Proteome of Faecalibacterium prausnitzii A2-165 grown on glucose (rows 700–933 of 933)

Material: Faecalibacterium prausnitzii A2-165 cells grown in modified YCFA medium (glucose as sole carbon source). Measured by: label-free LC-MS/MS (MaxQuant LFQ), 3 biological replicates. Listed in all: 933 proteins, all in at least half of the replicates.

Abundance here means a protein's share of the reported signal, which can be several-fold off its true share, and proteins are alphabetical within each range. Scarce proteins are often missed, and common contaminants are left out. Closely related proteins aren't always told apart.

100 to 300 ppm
Cysteine--tRNA ligase (cysS) [C7H2Z3]; 3-hydroxyacyl-[acyl-carrier-protein] dehydratase FabZ (fabZ) [C7H9S0]; Aminotransferase, class I/II (FAEPRAA2165_00031) [C7H193]; Transcriptional regulator, AraC family (FAEPRAA2165_00095) [C7H1F7]; Putative dipeptidase (FAEPRAA2165_00338) [C7H244]; Isocitrate dehydrogenase (FAEPRAA2165_00670) [C7H322]; Uncharacterized protein (FAEPRAA2165_00686) [C7H338]; TIR-like domain-containing protein (FAEPRAA2165_00810) [C7H3F1]; Uncharacterized protein (FAEPRAA2165_01122) [C7H4A8]; THUMP domain-containing protein (FAEPRAA2165_01324) [C7H4V8]; ABC transporter, permease protein (FAEPRAA2165_01379) [C7H509]; Cell division protein ZapA (FAEPRAA2165_01410) [C7H540]; Uncharacterized protein (FAEPRAA2165_01526) [C7H5F5]; Aluminum resistance protein (FAEPRAA2165_01558) [C7H5I7]; L-threonylcarbamoyladenylate synthase (FAEPRAA2165_01604) [C7H5N3]; ABC transporter, solute-binding protein (FAEPRAA2165_01631) [C7H5Q8]; ABC transporter, ATP-binding protein (FAEPRAA2165_01663) [C7H5T9]; Oxidoreductase, aldo/keto reductase family protein (FAEPRAA2165_01740) [C7H614]; 4Fe-4S ferredoxin-type domain-containing protein (FAEPRAA2165_01741) [C7H615]; Uncharacterized protein (FAEPRAA2165_01750) [C7H624]; Uncharacterized protein (FAEPRAA2165_01755) [C7H629].
Putative 2-C-methyl-D-erythritol 4-phosphate cytidylyltransferase (FAEPRAA2165_01952) [C7H6L9]; ACT domain protein (FAEPRAA2165_02145) [C7H762]; Polysaccharide biosynthesis protein (FAEPRAA2165_02178) [C7H794]; Pyruvate kinase (FAEPRAA2165_02215) [C7H7D1]; Isochorismatase family protein (FAEPRAA2165_02260) [C7H7H6]; Glycosyl hydrolase, family 31 (FAEPRAA2165_02451) [C7H817]; DNA-binding helix-turn-helix protein (FAEPRAA2165_02740) [C7H8U8]; Uncharacterized protein (FAEPRAA2165_02878) [C7H981]; Uncharacterized protein (FAEPRAA2165_02974) [C7H9H2]; NLPA lipoprotein (FAEPRAA2165_03033) [C7H9N1]; Tat pathway signal sequence domain protein (FAEPRAA2165_03092) [C7H9T8]; Peptidyl-prolyl cis-trans isomerase (FAEPRAA2165_03168) [C7HA13]; Peptidase, U32 family (FAEPRAA2165_03358) [C7HAP2]; AAA domain-containing protein (FAEPRAA2165_03455) [C7HAU4]; AI-2 synthesis protein (luxS) [C7H3V5]; GTP 3,8-cyclase (moaA) [C7H4P7]; obg [C7H7B9]; Peptide chain release factor 2 (prfB) [C7H383]; S-adenosylmethionine:tRNA ribosyltransferase-isomerase (queA) [C7H7N2]; Protein translocase subunit SecY (secY) [C7H930]; Polyamine aminopropyltransferase (speE) [C7H606].
Flavin-dependent thymidylate synthase (thyX) [C7HAP6]; Uridine kinase (udk) [C7H873]; UvrABC system protein B (uvrB) [C7H3R4]; Ribosome biogenesis GTPase A (ylqF) [C7H7V3].

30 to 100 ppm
Acetylglutamate kinase (argB) [C7H1M6]; Argininosuccinate lyase (argH) [C7H1N0]; Putative competence-damage inducible protein (cinA) [C7H5X0]; Type III pantothenate kinase (coaX) [C7H223]; DNA polymerase III subunit gamma/tau (dnaX) [C7H4D6]; D-aminoacyl-tRNA deacylase (dtd) [C7H6M8]; FAD dependent oxidoreductase (FAEPRAA2165_00029) [C7H191]; Sigma-70 region 2 (FAEPRAA2165_00067) [C7H1C9]; DUF4179 domain-containing protein (FAEPRAA2165_00068) [C7H1D0]; Acetyltransferase, GNAT family (FAEPRAA2165_00094) [C7H1F6]; Acetyltransferase, GNAT family (FAEPRAA2165_00104) [C7H1G6]; Putative phosphoenolpyruvate-protein phosphotransferase (FAEPRAA2165_00111) [C7H1H3]; Heavy metal-associated domain protein (FAEPRAA2165_00121) [C7H1I3].
Oxidoreductase, short chain dehydrogenase/reductase family protein (FAEPRAA2165_00162) [C7H1M3]; Type III restriction enzyme, res subunit (FAEPRAA2165_00194) [C7H1Q5]; Biotin--[acetyl-CoA-carboxylase] ligase (FAEPRAA2165_00230) [C7H1U0]; DNA polymerase III, delta subunit family protein (FAEPRAA2165_00233) [C7H1U3]; Uncharacterized protein (FAEPRAA2165_00299) [C7H207]; Uncharacterized protein (FAEPRAA2165_00300) [C7H208]; ThiF family protein (FAEPRAA2165_00379) [C7H283]; DNA-binding helix-turn-helix protein (FAEPRAA2165_00398) [C7H2A3]; Peptidylprolyl isomerase (FAEPRAA2165_00415) [C7H2B8]; Uncharacterized protein (FAEPRAA2165_00469) [C7H2H1]; Phosphoribosyl transferase domain protein (FAEPRAA2165_00478) [C7H2I0]; Uncharacterized protein (FAEPRAA2165_00497) [C7H2J9]; N6_Mtase domain-containing protein (FAEPRAA2165_00554) [C7H2Q6].
BREX system P-loop protein BrxC (FAEPRAA2165_00555) [C7H2Q7]; Glycosyltransferase, group 2 family protein (FAEPRAA2165_00572) [C7H2S4]; Uncharacterized protein (FAEPRAA2165_00612) [C7H2W4]; DNA-directed RNA polymerase subunit P (FAEPRAA2165_00652) [C7H304]; Oxidoreductase, short chain dehydrogenase/reductase family protein (FAEPRAA2165_00678) [C7H330]; SNF2 family N-terminal domain protein (FAEPRAA2165_00689) [C7H341]; Phosphoenolpyruvate-dependent sugar phosphotransferase system, EIIA 2 (FAEPRAA2165_00736) [C7H377]; Collagen-like protein (FAEPRAA2165_00757) [C7H398]; Stage 0 sporulation protein A homolog (FAEPRAA2165_00762) [C7H3A3]; Aminotransferase, class I/II (FAEPRAA2165_01097) [C7H484]; Uncharacterized protein (FAEPRAA2165_01119) [C7H4A6]; NgoMIV restriction enzyme (FAEPRAA2165_01152) [C7H4D8]; Uncharacterized protein (FAEPRAA2165_01203) [C7H4I8].
ABC transporter, permease protein (FAEPRAA2165_01210) [C7H4J5]; ABC transporter, ATP-binding protein (FAEPRAA2165_01212) [C7H4J7]; Ketopantoate reductase PanE/ApbA (FAEPRAA2165_01230) [C7H4L5]; Uncharacterized protein (FAEPRAA2165_01238) [C7H4M3]; ABC transporter, ATP-binding protein (FAEPRAA2165_01258) [C7H4P3]; Cobalt ABC transporter, ATP-binding protein (FAEPRAA2165_01278) [C7H4R3]; Uncharacterized protein (FAEPRAA2165_01305) [C7H4U0]; SPFH/Band 7/PHB domain protein (FAEPRAA2165_01348) [C7H4X8]; Cys-tRNA(Pro)/Cys-tRNA(Cys) deacylase (FAEPRAA2165_01353) [C7H4Y3]; Alpha amylase, catalytic domain protein (FAEPRAA2165_01407) [C7H537]; Peptidase, U32 family (FAEPRAA2165_01411) [C7H541]; ATPase family associated with various cellular activities (AAA) (FAEPRAA2165_01504) [C7H5D4]; Thiamine diphosphokinase (FAEPRAA2165_01554) [C7H5I3].
FAD binding domain in molybdopterin dehydrogenase (FAEPRAA2165_01587) [C7H5L7]; DUF4340 domain-containing protein (FAEPRAA2165_01627) [C7H5Q4]; Acetyltransferase, GNAT family (FAEPRAA2165_01652) [C7H5S8]; SGNH_hydro domain-containing protein (FAEPRAA2165_01657) [C7H5T3]; Methyltransferase domain protein (FAEPRAA2165_01667) [C7H5U3]; Cell envelope-like function transcriptional attenuator common domain protein (FAEPRAA2165_01677) [C7H5V3]; Helicase associated domain protein (FAEPRAA2165_01742) [C7H616]; 4Fe-4S binding domain protein (FAEPRAA2165_01810) [C7H683]; DNA topoisomerase (ATP-hydrolyzing) (FAEPRAA2165_01825) [C7H693]; DNA topoisomerase (ATP-hydrolyzing) (FAEPRAA2165_01826) [C7H694]; Histidine kinase (FAEPRAA2165_01857) [C7H6C5]; FAD dependent oxidoreductase (FAEPRAA2165_01956) [C7H6M3]; (p)ppGpp synthase (FAEPRAA2165_01960) [C7H6M7].
MazG nucleotide pyrophosphohydrolase domain protein (FAEPRAA2165_01966) [C7H6N3]; Hydrolase, alpha/beta domain protein (FAEPRAA2165_02087) [C7H704]; PASTA domain protein (FAEPRAA2165_02194) [C7H7B0]; Pyruvate kinase (FAEPRAA2165_02214) [C7H7D0]; Class I SAM-dependent methyltransferase (FAEPRAA2165_02232) [C7H7E8]; Uncharacterized protein (FAEPRAA2165_02290) [C7H7K6]; NAD(+)/NADH kinase (FAEPRAA2165_02297) [C7H7L3]; PhoH family protein (FAEPRAA2165_02331) [C7H7P6]; Haloacid dehalogenase-like hydrolase (FAEPRAA2165_02397) [C7H7W2]; RNA methyltransferase, TrmH family (FAEPRAA2165_02478) [C7H843]; 5-methyltetrahydrofolate--homocysteine methyltransferase (FAEPRAA2165_02554) [C7H8B4]; Hydrolase, alpha/beta domain protein (FAEPRAA2165_02559) [C7H8B9]; Transcriptional regulator, AbrB family (FAEPRAA2165_02560) [C7H8C0].
DJ-1 family protein (FAEPRAA2165_02592) [C7H8F2]; Acetyltransferase, GNAT family (FAEPRAA2165_02594) [C7H8F4]; Nitroreductase family protein (FAEPRAA2165_02595) [C7H8F5]; LysR substrate binding domain protein (FAEPRAA2165_02626) [C7H8I4]; Methyltransferase domain protein (FAEPRAA2165_02629) [C7H8I7]; DEAD/DEAH box helicase (FAEPRAA2165_02630) [C7H8I8]; Alanine--tRNA ligase (FAEPRAA2165_02645) [C7H8K3]; Peptidase family S51 (FAEPRAA2165_02684) [C7H8P2]; Site-specific DNA-methyltransferase (adenine-specific) (FAEPRAA2165_02694) [C7H8Q2]; DUF262 domain-containing protein (FAEPRAA2165_02701) [C7H8Q9]; Uncharacterized protein (FAEPRAA2165_02705) [C7H8R3]; L-asparaginase, type I (FAEPRAA2165_02755) [C7H8W1]; Cobalt transport protein (FAEPRAA2165_02788) [C7H8Z2].
Stage 0 sporulation protein A homolog (FAEPRAA2165_02815) [C7H918]; Bro-N domain-containing protein (FAEPRAA2165_02954) [C7H9F3]; Uncharacterized protein (FAEPRAA2165_02982) [C7H9I0]; Uncharacterized protein (FAEPRAA2165_03019) [C7H9L7]; Chaperone protein DnaK (FAEPRAA2165_03032) [C7H9N0]; O-acetylhomoserine aminocarboxypropyltransferase/cysteine synthase (FAEPRAA2165_03036) [C7H9N4]; ABC transporter, ATP-binding protein (FAEPRAA2165_03221) [C7HA66]; ThiF family protein (FAEPRAA2165_03285) [C7HAD0]; ABC transporter, ATP-binding protein (FAEPRAA2165_03316) [C7HAF8]; Site-specific DNA-methyltransferase (adenine-specific) (FAEPRAA2165_03332) [C7HAH4]; Uncharacterized protein (FAEPRAA2165_03333) [C7HAH5]; dTMP kinase (FAEPRAA2165_03361) [C7HAP5]; DNA helicase (FAEPRAA2165_03363) [C7HAP7].
Uncharacterized protein (FAEPRAA2165_03476) [C7HAW4]; Uncharacterized protein (FAEPRAA2165_03484) [C7HAX2]; Uncharacterized protein (FAEPRAA2165_03533) [C7HB17]; Bifunctional protein FolD (folD) [C7H4S1]; Coproporphyrinogen dehydrogenase HemZ (hemZ) [C7H6N0]; GTPase HflX (hflX) [C7HAY0]; HPr kinase/phosphorylase (hprK) [C7H7S9]; Type I restriction enzyme R Protein (hsdR) [C7H8R0]; Ketol-acid reductoisomerase (NADP(+)) (ilvC) [C7H277]; Branched-chain-amino-acid transaminase (ilvE) [C7H1P4]; Signal peptidase I (lepB) [C7H7V4]; DNA ligase (ligA) [C7H7R6]; Lon protease (lon) [C7H5U1].
tRNA-2-methylthio-N(6)-dimethylallyladenosine synthase (miaB) [C7H7X5]; tRNA-specific 2-thiouridylase MnmA (mnmA) [C7H285]; tRNA uridine 5-carboxymethylaminomethyl modification enzyme MnmG (mnmG) [C7H1X7]; Molybdopterin-guanine dinucleotide biosynthesis protein B (mobB) [C7H4Q0]; DNA mismatch repair protein MutL (mutL) [C7H7X2]; Anaerobic ribonucleoside-triphosphate reductase-activating protein (nrdG) [C7H8Y0]; Endonuclease III (nth) [C7H7X9]; Gamma-glutamyl phosphate reductase (proA) [C7H5J6]; Glutamate 5-kinase (proB) [C7H5J7]; Single-stranded-DNA-specific exonuclease RecJ (recJ) [C7H6M6]; DNA repair protein RecN (recN) [C7H7M4]; 16S rRNA processing protein RimM (rimM) [C7H4K9]; Ribonuclease 3 (rnc) [C7H9Z5].
Ribonuclease R (rnr) [C7H5E0]; Small ribosomal subunit biogenesis GTPase RsgA (rsgA) [C7H5I2]; 23S rRNA (Uracil-5-)-methyltransferase RumA (rumA) [C7H2C3]; L-serine dehydratase (sdaAB) [C7H1S0]; DNA topoisomerase 1 (topA) [C7H9Z8]; Trk system potassium uptake protein TrkA (trkA) [C7H3T3]; tRNA (guanine-N(1)-)-methyltransferase (trmD) [C7H4K8]; Methylenetetrahydrofolate--tRNA-(uracil-5-)-methyltransferase TrmFO (trmFO) [C7H9Z7]; tRNA methylthiotransferase YqeV (yqeV) [C7H5Y4].

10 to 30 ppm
Arginine biosynthesis bifunctional protein ArgJ (argJ) [C7H1M8]; 3-dehydroquinate dehydratase (aroD) [C7H346]; ATPase, AAA family (FAEPRAA2165_00011) [C7H173]; Putative esterase (FAEPRAA2165_00182) [C7H1P3]; TIR domain-containing protein (FAEPRAA2165_00192) [C7H1Q3]; CobQ/CobB/MinD/ParA nucleotide binding domain protein (FAEPRAA2165_00270) [C7H1Y1]; Uncharacterized protein (FAEPRAA2165_00403) [C7H2A8]; ABC transporter, ATP-binding protein (FAEPRAA2165_00416) [C7H2B9]; ABC transporter, ATP-binding protein (FAEPRAA2165_00417) [C7H2C0]; Uncharacterized protein (FAEPRAA2165_00526) [C7H2M8]; Bacterial transferase hexapeptide repeat protein (FAEPRAA2165_00662) [C7H314]; ABC transporter, ATP-binding protein (FAEPRAA2165_00741) [C7H382]; Uncharacterized protein (FAEPRAA2165_00769) [C7H3B0]; Deoxyguanosinetriphosphate triphosphohydrolase-like protein (FAEPRAA2165_00797) [C7H3D8]; Exopolysaccharide biosynthesis polyprenyl glycosylphosphotransferase (FAEPRAA2165_00992) [C7H3X9]; Cof-like hydrolase (FAEPRAA2165_01124) [C7H4B1]; Stage 0 sporulation protein A homolog (FAEPRAA2165_01176) [C7H4G2]; GroES-like protein (FAEPRAA2165_01452) [C7H582]; DUF2953 domain-containing protein (FAEPRAA2165_01533) [C7H5G2]; Uncharacterized protein (FAEPRAA2165_01574) [C7H5K3]; Uncharacterized protein (FAEPRAA2165_01689) [C7H5W5]; Aminotransferase, class V (FAEPRAA2165_01692) [C7H5W8]; Carboxynorspermidine/carboxyspermidine decarboxylase (FAEPRAA2165_01728) [C7H603]; Stage 0 sporulation protein A homolog (FAEPRAA2165_01776) [C7H650]; DHHA1 domain protein (FAEPRAA2165_01839) [C7H6A7].
Mg chelatase-like protein (FAEPRAA2165_01949) [C7H6L6]; YbbR-like protein (FAEPRAA2165_01955) [C7H6M2]; tRNA (Uracil-5-)-methyltransferase (FAEPRAA2165_02046) [C7H6V0]; RapZ-like N-terminal domain-containing protein (FAEPRAA2165_02362) [C7H7S7]; Stage 0 sporulation protein A homolog (FAEPRAA2165_02367) [C7H7T2]; GDSL-like protein (FAEPRAA2165_02444) [C7H809]; Uncharacterized protein (FAEPRAA2165_02568) [C7H8C8]; SGL domain-containing protein (FAEPRAA2165_02576) [C7H8D6]; Acetyltransferase (FAEPRAA2165_02581) [C7H8E1]; Methylase_S domain-containing protein (FAEPRAA2165_02695) [C7H8Q3]; Glycosyl hydrolase family 32 (FAEPRAA2165_02761) [C7H8W7]; ABC transporter, permease protein (FAEPRAA2165_02764) [C7H8X0]; Transcriptional regulator, LacI family (FAEPRAA2165_02765) [C7H8X1]; Glycosyltransferase, group 1 family protein (FAEPRAA2165_02885) [C7H988]; Uncharacterized protein (FAEPRAA2165_03457) [C7HAU6]; Uncharacterized protein (FAEPRAA2165_03517) [C7HB01]; Tagatose-6-phosphate kinase (pfkB) [C7H376].

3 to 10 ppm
Precorrin-6A reductase (cobK) [C7H9A8]; Inosine-uridine preferring nucleoside hydrolase (FAEPRAA2165_02505) [C7H870]; Uncharacterized protein (FAEPRAA2165_02511) [C7H876]; FAH family protein (FAEPRAA2165_02591) [C7H8F1]; Alpha amylase, catalytic domain protein (FAEPRAA2165_02769) [C7H8X5]; DNA helicase (FAEPRAA2165_03160) [C7HA05]; Uncharacterized protein (FAEPRAA2165_03270) [C7HAB5].